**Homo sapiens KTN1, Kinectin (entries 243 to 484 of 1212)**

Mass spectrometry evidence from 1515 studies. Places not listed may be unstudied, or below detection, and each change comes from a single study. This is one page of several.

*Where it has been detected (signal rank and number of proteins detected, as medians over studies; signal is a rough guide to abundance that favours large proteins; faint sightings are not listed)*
- NCI-H23 cells	rank 430 of 5400 (2 studies, 270 to 600)
- MAST109 cells	rank 550 of 8700 (1 study)
- SW480 and SW620 cells	rank 360 of 3700 (1 study)
- ReN-derived astrocytes	rank 290 of 2300 (1 study)
- prostate cancer cells	rank 500 of 7100 (3 studies, 83 to 2200)
- A549-ACE2 cells (Homo sapiens with Severe acute respiratory syndrome coronavirus 2)	rank 450 of 5700 (3 studies, 57 to 1100)
- KCNR cells	rank 560 of 8700 (1 study)
- SK-N-SH cells	rank 350 of 3300 (1 study)
- RS4;11 cells	rank 460 of 5800 (1 study)
- SiHa cells (Homo sapiens with Human papillomavirus type 16)	rank 380 of 3900 (1 study)
- MRC-5 cells	rank 360 of 3500 (3 studies, 72 to 400)
- HaCaT cells	rank 350 of 3200 (8 studies, middle half 240 to 640)
- ovarian carcinoma	rank 410 of 4400 (1 study)
- ARPE-19 cells	rank 500 of 6600 (2 studies, 56 to 940)
- A549-ACE2 cells	rank 460 of 5700 (3 studies, 52 to 1100)
- Hs 766T cells	rank 320 of 2700 (1 study)
- iPSC-derived astrocytes	rank 510 of 6800 (4 studies, 56 to 1200)
- kidney cortex	rank 430 of 4600 (2 studies, 360 to 490)
- MM6 cells	rank 480 of 5900 (1 study)
- NCI-H838 cells	rank 350 of 3100 (1 study)
- meibomian gland carcinoma cells	rank 380 of 3800 (1 study)
- RKO cells	rank 450 of 5200 (9 studies, middle half 280 to 640)
- Kasumi-1 cells	rank 400 of 4200 (3 studies, 160 to 1000)
- cortical organoids	rank 440 of 4900 (4 studies, 80 to 1400)
- OV231 cells	rank 530 of 7200 (1 study)
- OVCAR-3 cells	rank 540 of 7300 (3 studies, 380 to 860)
- hTERT-BJ-5ta fibroblasts	rank 310 of 2300 (1 study)
- enteroids	rank 510 of 6300 (1 study)
- EBC-1 cells	rank 450 of 5000 (2 studies, 81 to 820)
- WaGa cells (Homo sapiens with Merkel cell polyomavirus)	rank 410 of 4200 (1 study)
- KG-1 cells	rank 500 of 6000 (1 study)
- PLB-985 cells	rank 500 of 5900 (1 study)
- glioblastoma tumor	rank 370 of 3100 (1 study)
- T-ALL cells	rank 450 of 4800 (2 studies, 400 to 510)
- LM3 cells	rank 480 of 5300 (1 study)
- left atrium	rank 480 of 5300 (1 study)
- MD55A3 cells	rank 580 of 7700 (1 study)
- skeletal muscle myotubes	rank 390 of 3400 (2 studies, 94 to 680)
- SK-N-SH cells (Homo sapiens with Japanese encephalitis virus)	rank 380 of 3200 (1 study)
- U-87 MG cells	rank 480 of 5200 (4 studies, 210 to 920)
- HD-MB03 cells	rank 440 of 4300 (2 studies, 420 to 460)
- MIA PaCa-2 cells	rank 480 of 5200 (12 studies, middle half 150 to 660)
- bone marrow plasma cells	rank 470 of 4900 (2 studies, 110 to 830)
- SK-N-SH cells (Homo sapiens with West Nile virus)	rank 380 of 3200 (1 study)
- myospheres	rank 340 of 2500 (1 study)
- macrophages	rank 420 of 3900 (1 study)
- OCI-AML5 cells	rank 520 of 5900 (1 study)
- embryonic stem cells	rank 580 of 7100 (6 studies, 210 to 1600)
- pancreatic cancer cells	rank 540 of 6300 (3 studies, 420 to 690)
- H226 cells	rank 390 of 3100 (1 study)
- LNCaP-abl cells	rank 300 of 1900 (1 study)
- SK-N-BE(2) cells	rank 560 of 6600 (2 studies, 260 to 850)
- LGG275 astrocytoma cells	rank 510 of 5300 (1 study)
- neural retina	rank 200 of 810 (1 study)
- PC-3 cells	rank 530 of 5800 (10 studies, middle half 180 to 900)
- Flp-In T-REx 293 cells	rank 640 of 8300 (1 study)
- SK-MEL-28 cells	rank 590 of 7000 (2 studies, 370 to 800)
- UT-7 cells	rank 540 of 5900 (1 study)
- VCaP cells	rank 560 of 6300 (2 studies, 280 to 830)
- breast	rank 460 of 4200 (4 studies, 220 to 1400)
- myoblasts	rank 360 of 2700 (2 studies, 250 to 480)
- EOL-1 cells	rank 540 of 5900 (1 study)
- PL-21 cells	rank 540 of 5700 (1 study)
- iPSC-derived cardiomyocytes	rank 490 of 4600 (8 studies, middle half 300 to 930)
- MKL-1 cells (Homo sapiens with Merkel cell polyomavirus)	rank 450 of 3900 (1 study)
- ME-1 cells	rank 550 of 5800 (1 study)
- PC-3 and PC-3M cells	rank 370 of 2600 (1 study)
- left atrial appendage	rank 350 of 2200 (1 study)
- NBL-S cells	rank 470 of 3900 (1 study)
- SaOS-2 cells	rank 550 of 5400 (2 studies, 260 to 840)
- air-liquid interface bronchial epithelial cultures (Homo sapiens with Rhinovirus C)	rank 330 of 1900 (1 study)
- intestinal epithelial cell monolayers	rank 570 of 5500 (1 study)
- neuroblastoma cells	rank 400 of 2700 (2 studies, 280 to 510)
- NB4 cells	rank 540 of 4900 (2 studies, 490 to 590)
- KM12 cells	rank 570 of 5500 (2 studies, 64 to 1100)
- NB1 cells	rank 710 of 8300 (2 studies, 71 to 1300)
- prostate tumor orthograft (Homo sapiens with Mus musculus)	rank 420 of 3000 (1 study)
- breast tumor	rank 470 of 3700 (8 studies, middle half 310 to 870)
- iPS cells	rank 450 of 3400 (5 studies, 280 to 1700)
- SIG-M5 cells	rank 600 of 5800 (1 study)
- SH-SY5Y cells	rank 660 of 7100 (15 studies, middle half 260 to 990)
- HBEC3-KT cells	rank 540 of 4600 (1 study)
- glomerulus	rank 340 of 1800 (4 studies, 220 to 640)
- LNCaP cells	rank 560 of 5000 (8 studies, middle half 260 to 1200)
- meningioma	rank 320 of 1600 (2 studies, 220 to 420)
- spleen	rank 460 of 3200 (1 study)
- Calu-3 cells	rank 700 of 7400 (2 studies, 40 to 1400)
- oocytes	rank 360 of 1900 (1 study)
- U937 cells	rank 620 of 5800 (5 studies, 82 to 1500)
- RMG-1 cells	rank 410 of 2500 (1 study)
- BJ-5ta cells	rank 660 of 6400 (1 study)
- NCI-H1975 cells	rank 610 of 5500 (2 studies, 330 to 880)
- mitral valve	rank 450 of 3000 (1 study)
- DKFZ-BT40 cells	rank 620 of 5600 (1 study)
- HFF cells infected with parasites (Toxoplasma gondii with Homo sapiens)	rank 520 of 4000 (1 study)
- prefrontal cortex	rank 590 of 5100 (2 studies, 240 to 940)
- dermal fibroblasts	rank 610 of 5300 (10 studies, middle half 490 to 1200)
- HEK293T cells (Homo sapiens with Human immunodeficiency virus 1)	rank 240 of 800 (1 study)
- SUIT-2 cells	rank 420 of 2500 (1 study)
- Huh1 cells	rank 640 of 5900 (2 studies, 73 to 1200)
- ML-2 cells	rank 640 of 5800 (1 study)
- bone marrow mesenchymal stromal cells	rank 590 of 4800 (2 studies, 280 to 900)
- induced regulatory T cells	rank 500 of 3500 (1 study)
- DAOY cells	rank 660 of 5900 (2 studies, 95 to 1200)
- trophectoderm stem cells	rank 470 of 3000 (1 study)
- NCI-H2030 cells	rank 650 of 5600 (2 studies, 440 to 850)
- fibroblasts	rank 660 of 5700 (6 studies, 92 to 1300)
- Calu-3 cells (Homo sapiens with Severe acute respiratory syndrome coronavirus 2)	rank 750 of 7400 (4 studies, 45 to 1700)
- dorsolateral prefrontal cortex	rank 460 of 2800 (1 study)
- T47D cells	rank 570 of 4300 (8 studies, middle half 120 to 780)
- foreskin fibroblasts	rank 480 of 3000 (3 studies, 52 to 500)
- SK-BR-3 cells	rank 660 of 5600 (3 studies, 150 to 1100)
- HUVEC	rank 680 of 6000 (7 studies, 130 to 1700)
- A375 cells	rank 670 of 5800 (15 studies, middle half 500 to 1400)
- HEK293T cells (Homo sapiens with Severe acute respiratory syndrome coronavirus 2)	rank 640 of 5200 (1 study)
- peripheral blood leukocytes	rank 570 of 4100 (1 study)
- blood platelets	rank 500 of 3200 (3 studies, 160 to 1300)
- cancer-associated fibroblasts	rank 730 of 6700 (2 studies, 130 to 1300)
- SEM cells	rank 800 of 8100 (1 study)
- hESC-derived organoids	rank 760 of 7200 (1 study)
- brown adipocytes	rank 490 of 3100 (1 study)
- PL45 cells	rank 450 of 2500 (1 study)
- epidermis	rank 410 of 2100 (4 studies, 94 to 680)
- N/TERT keratinocytes	rank 630 of 4700 (1 study)
- EA.hy926 cells	rank 820 of 7900 (2 studies, 470 to 1200)
- lung tumor	rank 630 of 4700 (5 studies, 150 to 3000)
- bone marrow stromal cells	rank 490 of 2800 (2 studies, 140 to 840)
- MFM223 and MDA-MB-231 cells	rank 770 of 6900 (1 study)
- PSN1 cells	rank 880 of 8900 (1 study)
- colon mucosa	rank 570 of 3700 (4 studies, 340 to 760)
- HCT-15 cells	rank 710 of 5900 (2 studies, 590 to 840)
- RD cells	rank 830 of 7700 (2 studies, 420 to 1200)
- bronchial epithelial cells	rank 570 of 3700 (3 studies, 340 to 610)
- MCF7-TR cells	rank 340 of 1300 (1 study)
- Huh7 cells	rank 790 of 6900 (13 studies, middle half 140 to 1000)
- BT-20 cells	rank 740 of 6000 (2 studies, 28 to 1500)
- head and neck squamous cell carcinoma tumor	rank 920 of 9200 (1 study)
- SKM-1 cells	rank 740 of 6000 (1 study)
- small airway	rank 490 of 2600 (1 study)
- peripheral blood leukemia cells	rank 720 of 5600 (3 studies, 650 to 810)
- KGN cells	rank 610 of 4100 (3 studies, 110 to 840)
- pluripotent stem cell-derived neurons	rank 610 of 4100 (1 study)
- WM-266-4 cells	rank 480 of 2500 (1 study)
- pancreatic β-like cell spheroids	rank 470 of 2400 (1 study)
- OVCAR-8 cells	rank 750 of 6000 (3 studies, 110 to 810)
- Panc-1 cells	rank 730 of 5600 (8 studies, middle half 450 to 970)
- lung microvascular endothelial cells	rank 660 of 4600 (1 study)
- H1944 cells	rank 510 of 2700 (1 study)
- intermediate monocytes	rank 630 of 4100 (1 study)
- pancreatic stroma	rank 440 of 2000 (1 study)
- HCT116 cells	rank 720 of 5400 (32 studies, middle half 490 to 1300)
- HEK293T cells	rank 710 of 5100 (48 studies, middle half 420 to 1400)
- T-REx-293 cells	rank 850 of 7100 (2 studies, 690 to 1000)
- colon submucosa/wall	rank 560 of 3000 (1 study)
- SK-MEL-239 cells	rank 700 of 4700 (1 study)
- prostate cancer organoids	rank 860 of 7100 (1 study)
- SCaBER cells	rank 750 of 5400 (1 study)
- epidermal keratinocytes	rank 560 of 2900 (3 studies, 260 to 710)
- infrarenal aorta	rank 500 of 2300 (1 study)
- patient-derived glioblastoma cells	rank 660 of 4100 (1 study)
- tumor pericytes	rank 780 of 5600 (1 study)
- dental pulp stem cells	rank 680 of 4400 (1 study)
- retina	rank 670 of 4100 (2 studies, 180 to 1200)
- coronary artery endothelial cells	rank 650 of 3900 (4 studies, 53 to 1700)
- colon	rank 690 of 4300 (8 studies, middle half 540 to 870)
- NCI-H1650 cells	rank 610 of 3300 (1 study)
- RPE1 cells	rank 650 of 3800 (4 studies, 290 to 970)
- kidney tubules	rank 740 of 5000 (1 study)
- H460 cells	rank 730 of 4800 (2 studies, 440 to 1000)
- stem cell-derived islets	rank 720 of 4700 (1 study)
- placental villi (Homo sapiens with Zika virus)	rank 600 of 3200 (1 study)
- AMO-1 cells	rank 670 of 3900 (2 studies, 350 to 990)
- MUTZ-3 cells	rank 690 of 4200 (1 study)
- lung	rank 600 of 3100 (11 studies, middle half 440 to 1000)
- H1975 cells	rank 590 of 3000 (1 study)
- placental villi	rank 620 of 3200 (1 study)
- QH cells	rank 650 of 3500 (1 study)
- decidua	rank 470 of 1900 (1 study)
- SCC-25 cells	rank 630 of 3300 (1 study)
- tumor interstitial fluid	rank 520 of 2200 (1 study)
- SW1463 cells	rank 1000 of 8600 (1 study)
- aortic endothelial cells	rank 870 of 6100 (2 studies, 330 to 1400)
- C3A cells	rank 660 of 3400 (1 study)
- 92-1 cells	rank 610 of 2900 (1 study)
- 3D bone model	rank 650 of 3300 (1 study)
- SeAx cells	rank 660 of 3500 (1 study)
- endometrium	rank 710 of 4000 (1 study)
- fibroblastic foci	rank 590 of 2700 (1 study)
- adipose tissue mast cells	rank 620 of 3000 (1 study)
- KM12C cells	rank 940 of 6800 (1 study)
- dermis	rank 550 of 2300 (3 studies, 270 to 1100)
- KM12SM cells	rank 940 of 6700 (1 study)
- skin mast cells	rank 620 of 2900 (1 study)
- HFF-1 cells	rank 790 of 4700 (4 studies, 340 to 1100)
- neural stem cells	rank 1100 of 8400 (2 studies, 1000 to 1100)
- activated CD4+ T cells	rank 680 of 3400 (1 study)
- outer foreskin	rank 290 of 600 (1 study)
- DLD-1 cells	rank 720 of 3800 (9 studies, middle half 610 to 930)
- HFE cells	rank 480 of 1700 (1 study)
- CuFi-5 cells	rank 720 of 3700 (1 study)
- SK-HEP-1 cells	rank 720 of 3600 (1 study)
- pancreatic ductal adenocarcinoma cells	rank 450 of 1400 (1 study)
- Jurkat cells	rank 940 of 6200 (17 studies, middle half 540 to 1400)
- anterior lens capsule	rank 880 of 5500 (1 study)
- JeKo-1 cells	rank 880 of 5500 (1 study)
- cerebral organoids	rank 870 of 5400 (9 studies, middle half 650 to 1000)
- CD34+ bone marrow cells	rank 760 of 4100 (1 study)
- high-grade glioma	rank 700 of 3500 (2 studies, 260 to 1100)
- HL-60 cells	rank 830 of 4800 (4 studies, 160 to 2300)
- dental plaque (microbial community with Homo sapiens)	rank 600 of 2500 (1 study)
- SW480 cells	rank 980 of 6700 (8 studies, middle half 510 to 1500)
- skin	rank 710 of 3400 (11 studies, middle half 580 to 940)
- RCC4 cells	rank 960 of 6300 (1 study)
- prostate	rank 610 of 2500 (3 studies, 360 to 840)
- intestinal organoid monolayers (Homo sapiens with microbial community)	rank 970 of 6300 (1 study)
- SK-MEL-147 cells	rank 1100 of 8000 (1 study)
- OE33 cells	rank 820 of 4600 (2 studies, 700 to 950)
- iPSC-derived microglia	rank 990 of 6500 (3 studies, 210 to 1500)
- brain microvascular endothelial cells	rank 860 of 4900 (5 studies, 570 to 1200)
- MCF-7 cells	rank 840 of 4600 (32 studies, middle half 320 to 1100)
- HEK293 cells	rank 940 of 5700 (50 studies, middle half 460 to 1600)
- monocytes	rank 730 of 3400 (2 studies, 720 to 740)
- Merkel cell carcinoma xenograft tumor (Homo sapiens with Mus musculus)	rank 1300 of 11000 (1 study)
- oral squamous cell carcinoma	rank 840 of 4600 (1 study)
- kidney	rank 700 of 3200 (7 studies, 160 to 1100)
- glioblastoma cells	rank 760 of 3600 (7 studies, 41 to 1700)
- JHOC-5 cells	rank 1000 of 6900 (2 studies, 870 to 1200)
- ileum	rank 750 of 3500 (1 study)
- BT-474 cells	rank 960 of 5800 (4 studies, 170 to 1700)
- induced hepatocytes	rank 960 of 5900 (1 study)
- NLF cells	rank 760 of 3600 (1 study)
- glomeruli	rank 790 of 3800 (2 studies, 360 to 1200)
- hCMEC/D3 cells	rank 940 of 5500 (2 studies, 850 to 1000)
- prostate tumor xenograft	rank 490 of 1500 (1 study)
- cardiac organoids	rank 920 of 5200 (2 studies, 870 to 970)
- pancreas	rank 760 of 3600 (6 studies, 570 to 1500)
- induced pluripotent stem cells	rank 1100 of 7000 (20 studies, middle half 550 to 1700)
- endothelial colony forming cells	rank 1200 of 8300 (1 study)
- HT-1080 cells	rank 910 of 5000 (5 studies, 180 to 2000)
- THP-1 cells	rank 890 of 4800 (17 studies, middle half 840 to 1500)
- hepatocytes	rank 770 of 3500 (7 studies, 470 to 1500)
- peripheral blood AML blasts	rank 960 of 5500 (1 study)